Evolved formatotrophic Escherichia coli K4Me2 versus K4e during mevalonate production [1-264 of 528]

K4Me2 is an evolved formatotrophic Escherichia coli clone that relies on a plasmid-borne molybdenum-dependent formate dehydrogenase from Cupriavidus necator. It carries a lac operator mutation that raises expression of that enzyme, and a mutation in the RNA polymerase gene rpoC. It is compared with the parent-type K4e strain, which uses a Pseudomonas NAD-dependent formate dehydrogenase, with both producing mevalonate from formate under 0.5 mM IPTG induction.

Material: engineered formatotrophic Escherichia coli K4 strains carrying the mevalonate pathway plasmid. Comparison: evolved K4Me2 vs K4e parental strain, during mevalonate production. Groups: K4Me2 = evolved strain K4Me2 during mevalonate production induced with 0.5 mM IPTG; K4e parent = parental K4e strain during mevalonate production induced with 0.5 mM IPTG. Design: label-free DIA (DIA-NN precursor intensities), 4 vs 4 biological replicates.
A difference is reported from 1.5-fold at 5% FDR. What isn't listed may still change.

Of 1315 proteins tested, 250 were higher and 278 lower in “K4Me2” than in “K4e parent”.

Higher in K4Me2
Formate dehydrogenase (fdsA): 320x, 4/4 agree; Flavohemoprotein (hmp): 110x, 4/4 agree; Thiazole synthase (thiG): 27x, 4/4 agree; Lon protease (lon): 26x, 4/4 agree; L-threonine dehydratase biosynthetic IlvA (ilvA): 23x, 4/4 agree; Glycine betaine/L-proline transport ATP-binding protein ProV (proV): 17x, 4/4 agree; Maltose/maltodextrin import ATP-binding protein MalK (malK): 13x, 4/4 agree; Guanosine-5'-triphosphate,3'-diphosphate pyrophosphatase (gppA): 13x, 2/2 agree; Uncharacterized oxidoreductase YbdH (ybdH): 12x, 4/4 agree; Colicin I receptor (cirA): 12x, 4/4 agree; NAD-dependent formate dehydrogenase beta subunit (fdsB): 12x, 4/4 agree; 2-methylcitrate synthase (prpC): 10x, 4/4 agree; Chromosome partition protein MukB (mukB): 10x, 4/4 agree; Glycerol kinase (glpK): 9.7x, 4/4 agree; Branched-chain-amino-acid aminotransferase (ilvE): 9.1x, 4/4 agree; Acyl-coenzyme A dehydrogenase (fadE): 8.4x, 4/4 agree; DNA primase (dnaG): 8.4x, 3/3 agree; Imidazole glycerol phosphate synthase subunit HisH (hisH): 8.4x, 4/4 agree; Maltose operon periplasmic protein (malM): 8.1x, 4/4 agree; Phosphomethylpyrimidine synthase (thiC): 8x, 4/4 agree; Chromosomal replication initiator protein DnaA (dnaA): 8x, 4/4 agree; Uncharacterized sulfatase YdeN (ydeN): 7.9x, 4/4 agree; Dihydroxy-acid dehydratase (ilvD): 7.5x, 4/4 agree; Non-specific ribonucleoside hydrolase RihC (rihC): 6.7x, 4/4 agree; Uncharacterized amino-acid ABC transporter ATP-binding protein YecC (yecC): 5.9x, 2/2 agree.
Phage shock protein B (pspB): 5.8x, 4/4 agree; Imidazole glycerol phosphate synthase subunit HisF (hisF): 5.8x, 4/4 agree; Molybdopterin synthase catalytic subunit (moaE): 5.7x, 4/4 agree; Transcriptional regulatory protein UhpA (uhpA): 5.7x, 4/4 agree; UPF0033 protein YedF (yedF): 5.6x, 4/4 agree; Enterobactin synthase component F (entF): 5.5x, 3/3 agree; Oligopeptide transport ATP-binding protein OppF (oppF): 5.5x, 4/4 agree; 1-(5-phosphoribosyl)-5-[(5-phosphoribosylamino)methylideneamino] imidazole-4-carboxamide isomerase (hisA): 5.4x, 4/4 agree; Lactose operon repressor (lacI): 5.3x, 4/4 agree; 5,10-methylenetetrahydrofolate reductase (metF): 5.1x, 4/4 agree; ATP phosphoribosyltransferase (hisG): 5x, 4/4 agree; Histidinol-phosphate aminotransferase (hisC): 5x, 4/4 agree; Bifunctional protein PutA (putA): 4.9x, 4/4 agree; HTH-type transcriptional regulator MetR (metR): 4.9x, 4/4 agree; Acetolactate synthase isozyme 1 small subunit (ilvN): 4.7x, 4/4 agree; Arylsulfatase (aslA): 4.7x, 4/4 agree; Acetolactate synthase isozyme 1 large subunit (ilvB): 4.6x, 4/4 agree; Glycine betaine-binding periplasmic protein (proX): 4.5x, 4/4 agree; Maltose-binding periplasmic protein (malE): 4.5x, 4/4 agree; Starvation-sensing protein RspB (rspB): 4.4x, 3/3 agree; Aerobic glycerol-3-phosphate dehydrogenase (glpD): 4.4x, 4/4 agree; 1-acyl-sn-glycerol-3-phosphate acyltransferase (plsC): 4.4x, 4/4 agree; Putrescine transport ATP-binding protein PotG (potG): 4.4x, 2/2 agree; Histidine biosynthesis bifunctional protein HisB (hisB): 4.4x, 4/4 agree; ATP-dependent RNA helicase DeaD (deaD): 4.4x, 4/4 agree.
Glucosamine-6-phosphate deaminase (nagB): 4.4x, 4/4 agree; Methylisocitrate lyase (prpB): 4.4x, 4/4 agree; 2-methylcitrate dehydratase (prpD): 4.3x, 4/4 agree; tRNA-dihydrouridine synthase A (dusA): 4.3x, 4/4 agree; Catecholate siderophore receptor Fiu (fiu): 4.2x, 4/4 agree; Alanine racemase, catabolic (dadX): 4.2x, 4/4 agree; Magnesium-transporting ATPase, P-type 1 (mgtA): 4.1x, 4/4 agree; Homoserine O-succinyltransferase (metA): 4x, 4/4 agree; Uncharacterized protein YhcM (yhcM): 4x, 2/2 agree; Glycerophosphoryl diester phosphodiesterase (glpQ): 4x, 4/4 agree; Fumarate hydratase class I, aerobic (fumA): 4x, 4/4 agree; Antigen 43 (flu): 3.9x, 4/4 agree; Outer membrane protein F (ompF): 3.9x, 4/4 agree; (Dimethylallyl)adenosine tRNA methylthiotransferase MiaB (miaB): 3.9x, 4/4 agree; Phospholipase A1 (pldA): 3.9x, 3/3 agree; Fatty acid oxidation complex subunit alpha (fadB): 3.7x, 4/4 agree; L-fucose isomerase (fucI): 3.7x, 4/4 agree; Inositol-1-monophosphatase (suhB): 3.7x, 4/4 agree; Putrescine aminotransferase (patA): 3.7x, 4/4 agree; Phage shock protein A (pspA): 3.7x, 4/4 agree; Small heat shock protein IbpB (ibpB): 3.7x, 4/4 agree; Maltoporin (lamB): 3.6x, 4/4 agree; 2',3'-cyclic-nucleotide 2'-phosphodiesterase/3'-nucleotidase (cpdB): 3.6x, 4/4 agree; D-amino acid dehydrogenase small subunit (dadA): 3.6x, 4/4 agree; HTH-type transcriptional regulator CysB (cysB): 3.6x, 4/4 agree.
Vitamin B12 transporter BtuB (btuB): 3.5x, 4/4 agree; DNA topoisomerase 4 subunit A (parC): 3.5x, 4/4 agree; Sulfur carrier protein ThiS adenylyltransferase (thiF): 3.4x, 4/4 agree; Hydrogen peroxide-inducible genes activator (oxyR): 3.4x, 4/4 agree; Uncharacterized protein YbjD (ybjD): 3.4x, 4/4 agree; Inner membrane protein YbaL (ybaL): 3.4x, 4/4 agree; D-methionine-binding lipoprotein MetQ (metQ): 3.4x, 4/4 agree; D-methionine transport system permease protein MetI (metI): 3.3x, 4/4 agree; Cystathionine beta-lyase MetC (metC): 3.2x, 4/4 agree; Dipeptide transport ATP-binding protein DppF (dppF): 3.2x, 4/4 agree; Dipeptide transport ATP-binding protein DppD (dppD): 3.1x, 4/4 agree; Isochorismatase (entB): 3.1x, 4/4 agree; Chromosome partition protein MukE (mukE): 3.1x, 4/4 agree; PTS system N-acetylglucosamine-specific EIICBA component (nagE): 3.1x, 4/4 agree; Dihydroorotate dehydrogenase (quinone) (pyrD): 3.1x, 4/4 agree; Periplasmic oligopeptide-binding protein (oppA): 3x, 4/4 agree; Uncharacterized protein YfiQ (yfiQ): 3x, 4/4 agree; Phosphoadenosine phosphosulfate reductase (cysH): 3x, 4/4 agree; Cystathionine gamma-synthase (metB): 3x, 4/4 agree; Galactokinase (galK): 3x, 4/4 agree; Starvation-sensing protein RspA (rspA): 3x, 4/4 agree; Histidinol dehydrogenase (hisD): 2.9x, 4/4 agree; Thiamine-phosphate synthase (thiE): 2.9x, 4/4 agree; Galactitol permease IIC component (gatC): 2.9x, 4/4 agree; Bifunctional aspartokinase/homoserine dehydrogenase 2 (metL): 2.9x, 4/4 agree.
Ferrienterobactin receptor (fepA): 2.9x, 4/4 agree; Oligopeptide transport ATP-binding protein OppD (oppD): 2.9x, 4/4 agree; ATP-dependent Clp protease ATP-binding subunit ClpA (clpA): 2.8x, 4/4 agree; ATP-dependent dethiobiotin synthetase BioD 1 (bioD1): 2.8x, 4/4 agree; Phosphoenolpyruvate carboxykinase (pckA): 2.8x, 4/4 agree; Phospho-2-dehydro-3-deoxyheptonate aldolase, Tyr-sensitive (aroF): 2.8x, 4/4 agree; Peptidase B (pepB): 2.8x, 4/4 agree; 3-ketoacyl-CoA thiolase (fadI): 2.8x, 4/4 agree; Multidrug efflux pump subunit AcrA (acrA): 2.7x, 4/4 agree; Proline/betaine transporter (proP): 2.7x, 4/4 agree; Iron-binding protein IscA (iscA): 2.7x, 4/4 agree; Thymidine kinase (tdk): 2.7x, 4/4 agree; Uronate isomerase (uxaC): 2.6x, 4/4 agree; HTH-type transcriptional regulator IscR (iscR): 2.6x, 4/4 agree; DNA ligase (ligA): 2.6x, 4/4 agree; FMN-dependent NADH-azoreductase (azoR): 2.6x, 4/4 agree; Probable acetyl-CoA acetyltransferase (yqeF): 2.6x, 4/4 agree; Methionine synthase (metH): 2.5x, 4/4 agree.

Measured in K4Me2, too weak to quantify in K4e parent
NAD-dependent formate dehydrogenase gamma subunit (fdsG): 4/4 replicates; Sulfur carrier protein FdhD (fdhD): 4/4 replicates; NAD-dependent formate dehydrogenase delta subunit (fdsD): 4/4 replicates; 2-iminoacetate synthase (thiH): 4/4 replicates.

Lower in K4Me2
Acid stress chaperone HdeB (hdeB): 22x, 4/4 agree; Acidic protein MsyB (msyB): 21x, 2/2 agree; Ribosome modulation factor (rmf): 20x, 3/3 agree; Curved DNA-binding protein (cbpA): 19x, 4/4 agree; Protein PhnB (phnB): 18x, 4/4 agree; UPF0337 protein YjbJ (yjbJ): 17x, 4/4 agree; Diguanylate cyclase DosC (dosC): 16x, 2/2 agree; Uncharacterized protein YmjA (ymjA): 15x, 4/4 agree; Glutamate decarboxylase alpha (gadA): 14x, 4/4 agree; Glutamate decarboxylase beta (gadB): 13x, 4/4 agree.
Protein YciF (yciF): 12x, 2/2 agree; Alcohol dehydrogenase, propanol-preferring (adhP): 12x, 4/4 agree; Uncharacterized protein YgaM (ygaM): 11x, 4/4 agree; Acid stress chaperone HdeA (hdeA): 10x, 4/4 agree; Probable glutamate/gamma-aminobutyrate antiporter (gadC): 9.1x, 4/4 agree; Uncharacterized protein YbaA (ybaA): 8.8x, 2/2 agree; Uncharacterized protein YccU (yccU): 8.7x, 4/4 agree; Glutaredoxin-2 (grxB): 8.5x, 4/4 agree; Uncharacterized protein YebV (yebV): 8.4x, 4/4 agree; Uncharacterized protein YcaC (ycaC): 8.2x, 4/4 agree.
Glutaredoxin-3 (grxC): 7.8x, 3/3 agree; Trehalose-6-phosphate phosphatase (otsB): 7.6x, 4/4 agree; Superoxide dismutase (sodC): 7.6x, 4/4 agree; Outer membrane protein slp (slp): 7.3x, 4/4 agree; 2,5-diketo-D-gluconic acid reductase A (dkgA): 6.8x, 4/4 agree; Uncharacterized oxidoreductase YghA (yghA): 6.8x, 4/4 agree; Uncharacterized protein YccJ (yccJ): 6.8x, 4/4 agree; Molecular chaperone Hsp31 and glyoxalase 3 (hchA): 6.6x, 4/4 agree; Multidrug resistance protein MdtE (mdtE): 6.5x, 4/4 agree; N-acetylglucosamine repressor (nagC): 6.5x, 2/2 agree.
Ribosome hibernation promoting factor (hpf): 6.4x, 3/3 agree; DNA gyrase inhibitor (sbmC): 6.4x, 2/2 agree; Copper-exporting P-type ATPase A (copA): 6.4x, 2/2 agree; Alpha,alpha-trehalose-phosphate synthase (otsA): 6.4x, 4/4 agree; Galactoside O-acetyltransferase (lacA): 6.3x, 4/4 agree; Uncharacterized protein YdhS (ydhS): 6.1x, 3/3 agree; Uncharacterized protein YcgB (ycgB): 6x, 2/2 agree; 50S ribosomal protein L30 (rpmD): 5.9x, 4/4 agree; Deoxyribose-phosphate aldolase (deoC): 5.9x, 4/4 agree; Cyclopropane-fatty-acyl-phospholipid synthase (cfa): 5.8x, 2/2 agree.
Methionyl-tRNA formyltransferase (fmt): 5.7x, 4/4 agree; Protein YgiW (ygiW): 5.5x, 3/3 agree; Protein PhnA (phnA): 5.5x, 4/4 agree; Uncharacterized GST-like protein YibF (yibF): 5.4x, 4/4 agree; Esterase YpfH (ypfH): 5.4x, 4/4 agree; Universal stress protein D (uspD): 5.3x, 4/4 agree; Uncharacterized protein YjgR (yjgR): 5.1x, 3/3 agree; Magnesium and cobalt efflux protein CorC (corC): 5x, 4/4 agree; High-affinity zinc uptake system protein ZnuA (znuA): 5x, 3/3 agree; Protein YhbO (yhbO): 5x, 2/2 agree.
Gamma-glutamylcyclotransferase family protein YtfP (ytfP): 4.9x, 2/2 agree; Uncharacterized protein YibT (yibT): 4.8x, 3/3 agree; Superoxide dismutase (sodB): 4.8x, 4/4 agree; Ribosomal RNA small subunit methyltransferase J (rsmJ): 4.7x, 2/2 agree; Uncharacterized protein YhjG (yhjG): 4.7x, 4/4 agree; Aldehyde reductase YahK (yahK): 4.7x, 4/4 agree; Putative osmoprotectant uptake system substrate-binding protein OsmF (osmF): 4.6x, 4/4 agree; Lysine decarboxylase, constitutive (ldcC): 4.6x, 2/2 agree; Transaldolase A (talA): 4.5x, 4/4 agree; HTH-type transcriptional regulator YjdC (yjdC): 4.4x, 4/4 agree.
Probable L,D-transpeptidase ErfK/SrfK (erfK): 4.4x, 4/4 agree; Transcriptional regulatory protein RstA (rstA): 4.3x, 4/4 agree; Osmotically-inducible protein Y (osmY): 4.3x, 4/4 agree; Putative mannosyl-3-phosphoglycerate phosphatase (yedP): 4.2x, 4/4 agree; Dihydrofolate reductase (folA): 4.2x, 3/3 agree; Transketolase 2 (tktB): 4.2x, 4/4 agree; Phosphotransferase RcsD (rcsD): 4.1x, 4/4 agree; FeS cluster assembly protein SufB (sufB): 4.1x, 3/3 agree; UPF0307 protein YjgA (yjgA): 4.1x, 4/4 agree; Phosphate starvation-inducible protein PsiF (psiF): 4x, 4/4 agree.
Bacterioferritin (bfr): 4x, 4/4 agree; Uncharacterized protein YgiM (ygiM): 3.9x, 3/3 agree; Oligoribonuclease (orn): 3.9x, 4/4 agree; Uncharacterized protein YdcJ (ydcJ): 3.8x, 4/4 agree; Met repressor (metJ): 3.8x, 4/4 agree; Inhibitor of vertebrate lysozyme (ivy): 3.8x, 4/4 agree; Beta-galactosidase (lacZ): 3.7x, 4/4 agree; Cold shock protein CspA (cspA): 3.7x, 4/4 agree; Chaperone protein ClpB (clpB): 3.7x, 4/4 agree; Quinone oxidoreductase 1 (qorA): 3.6x, 4/4 agree.
Glutathionyl-hydroquinone reductase YqjG (yqjG): 3.6x, 4/4 agree; Peptidyl-prolyl cis-trans isomerase A (ppiA): 3.5x, 3/3 agree; Uncharacterized protein YraR (yraR): 3.5x, 3/3 agree; Probable L,D-transpeptidase YnhG (ynhG): 3.5x, 4/4 agree; Sigma-E factor regulatory protein RseB (rseB): 3.4x, 4/4 agree; UPF0438 protein YifE (yifE): 3.3x, 3/3 agree; Carboxylate-amine ligase YbdK (ybdK): 3.3x, 2/2 agree; Serine/threonine transporter SstT (sstT): 3.3x, 4/4 agree; UvrABC system protein A (uvrA): 3.3x, 4/4 agree; Rare lipoprotein A (rlpA): 3.1x, 4/4 agree.
DNA protection during starvation protein (dps): 3.1x, 4/4 agree; S-formylglutathione hydrolase YeiG (yeiG): 3.1x, 4/4 agree; Protein YihD (yihD): 3x, 4/4 agree; Uncharacterized protein YbgF (ybgF): 3x, 4/4 agree; Vitamin B12 transport periplasmic protein BtuE (btuE): 3x, 4/4 agree; Catalase HPII (katE): 2.9x, 4/4 agree; Pyruvate kinase I (pykF): 2.9x, 4/4 agree; Bifunctional NAD(P)H-hydrate repair enzyme Nnr (nnr): 2.9x, 2/2 agree; Uncharacterized protein YbgS (ybgS): 2.9x, 4/4 agree; 2-octaprenyl-3-methyl-6-methoxy-1,4-benzoquinol hydroxylase (ubiF): 2.9x, 4/4 agree.
Der GTPase-activating protein YihI (yihI): 2.9x, 4/4 agree; tRNA (guanine-N(7)-)-methyltransferase (trmB): 2.9x, 4/4 agree; Uncharacterized lipoprotein YbaY (ybaY): 2.8x, 4/4 agree; Uncharacterized protein YggL (yggL): 2.8x, 4/4 agree; Trans-aconitate 2-methyltransferase (tam): 2.8x, 4/4 agree; RNA-binding protein YhbY (yhbY): 2.8x, 4/4 agree; UDP-N-acetylmuramoylalanine--D-glutamate ligase (murD): 2.7x, 4/4 agree; HIT-like protein HinT (hinT): 2.7x, 4/4 agree; Thioredoxin-2 (trxC): 2.7x, 4/4 agree; Periplasmic protein CpxP (cpxP): 2.6x, 4/4 agree.
Putative carboxymethylenebutenolidase (ysgA): 2.6x, 4/4 agree; Chaperone SurA (surA): 2.6x, 4/4 agree; 2,5-diketo-D-gluconic acid reductase B (dkgB): 2.6x, 4/4 agree; Lactose permease (lacY): 2.6x, 3/3 agree; Glucans biosynthesis glucosyltransferase H (mdoH): 2.6x, 4/4 agree; Quercetin 2,3-dioxygenase (yhhW): 2.6x, 3/3 agree; Formate acetyltransferase 1 (pflB): 2.6x, 4/4 agree; Catalase-peroxidase (katG): 2.5x, 4/4 agree.

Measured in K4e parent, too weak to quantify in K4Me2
3-keto-L-gulonate-6-phosphate decarboxylase UlaD (ulaD): 4/4 replicates; L-ribulose-5-phosphate 4-epimerase UlaF (ulaF): 4/4 replicates; L-ribulose-5-phosphate 3-epimerase UlaE (ulaE): 4/4 replicates; Uncharacterized protein YjbR (yjbR): 4/4 replicates; Formate dehydrogenase (EILECFFEGRPIR): 4/4 replicates; Uncharacterized protein YdiZ (ydiZ): 4/4 replicates; Uncharacterized protein YodD (yodD): 4/4 replicates; Multifunctional CCA protein (cca): 4/4 replicates; Formate dehydrogenase (YLESNGHTLVVTSDK): 4/4 replicates; Uncharacterized protein YaiA (yaiA): 4/4 replicates; 50S ribosomal protein L32 (rpmF): 4/4 replicates; Uncharacterized protein YdcH (ydcH): 4/4 replicates; Dihydrofolate reductase FolM (folM): 4/4 replicates; N,N'-diacetylchitobiose-specific phosphotransferase enzyme IIB component (chbB): 4/4 replicates; Protein YciN (yciN): 4/4 replicates; Multidrug resistance protein MdtF (mdtF): 4/4 replicates; Formate dehydrogenase (KYLESNGHTLVVTSDK): 4/4 replicates; UPF0381 protein YiiS (yiiS): 4/4 replicates; Acylphosphatase (yccX): 4/4 replicates; Glycine cleavage system transcriptional repressor (gcvR): 4/4 replicates; Aromatic amino acid transport protein AroP (aroP): 4/4 replicates; Ribosomal silencing factor RsfS (rsfS): 4/4 replicates; Uncharacterized protein YmdF (ymdF): 4/4 replicates.
Cytoplasmic alpha-amylase (amyA): 4/4 replicates.

Flavohemoprotein Hmp rises about 110-fold, and thiamine biosynthesis enzymes (ThiG, ThiC, ThiH) and branched-chain amino acid enzymes (IlvA, IlvD, IlvE) are also higher. Stationary-phase and acid-stress proteins such as Rmf, CbpA, HdeA, HdeB and the Gad proteins are markedly lower, consistent with a difference in growth state. Changes in an evolved clone with a global transcription mutation may not all trace to the formate dehydrogenase.